Title: Sus scrofa LOC100523670 (IF rod domain-containing protein)

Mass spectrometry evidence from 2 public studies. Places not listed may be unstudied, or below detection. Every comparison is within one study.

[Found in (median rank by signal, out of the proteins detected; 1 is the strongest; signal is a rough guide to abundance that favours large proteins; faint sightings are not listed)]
  distal colon	#1400 of 3200 (1 study)
  cecum	#1400 of 3500 (1 study)
  breast	#1100 of 2200 (1 study)
  proximal colon	#1500 of 3500 (1 study)
  duodenum	#2000 of 3500 (1 study)